**Danio rerio ak1 (Adenylate kinase isoenzyme 1) [Q68EH2]**

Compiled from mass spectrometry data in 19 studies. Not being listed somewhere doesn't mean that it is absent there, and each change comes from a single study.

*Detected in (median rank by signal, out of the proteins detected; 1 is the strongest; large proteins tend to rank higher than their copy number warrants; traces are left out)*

larval trunk  #29 of 5700 (1 study)
ventricle  #110 of 5000 (1 study)
sperm  #120 of 4700 (1 study)
atrium  #150 of 5300 (1 study)
heart  #97 of 1200 (1 study)
larva  #170 of 3700 (2 studies, 65 to 280)
embryo  #140 of 1500 (3 studies, 47 to 170)
testis  #130 of 1100 (1 study)
heart ventricle  #99 of 440 (1 study)
eye  #220 of 1700 (2 studies, 120 to 320)
heart atrium  #180 of 830 (1 study)
tectum and habenula  #260 of 720 (1 study)
telencephalon  #260 of 700 (1 study)
medulla oblongata  #270 of 580 (1 study)
endothelial cells  #680 of 2000 (1 study)
PAC2 cells  #1400 of 6400 (1 study)
liver  #1400 of 3000 (2 studies, 380 to 2400)

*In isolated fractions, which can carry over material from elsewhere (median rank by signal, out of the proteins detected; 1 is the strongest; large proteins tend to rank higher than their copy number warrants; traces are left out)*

skeletal muscle, mitochondria  #120 of 1100 (1 study)

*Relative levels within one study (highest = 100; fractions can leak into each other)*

fractions of heart ventricle: whole 100, decellularized extracellular matrix 38, half-decellularized extracellular matrix 35

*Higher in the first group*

day 14 (stationary phase) vs day 8 (exponential phase), in zebrafish PAC2 embryonic cell line cultured cells: 1.6-fold (n=4)
day 28 (late stationary phase) vs day 4 (early exponential phase), in zebrafish PAC2 embryonic cell line cultured cells: 4-fold (n=3)
day 18 (early stationary phase) vs day 7 (mid-exponential phase), in zebrafish PAC2 embryonic cell line cultured cells: 3.1-fold (n=3)

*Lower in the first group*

eif2b3 knockout vs wild type, in deyolked whole zebrafish larvae: 1.3-fold (n=3)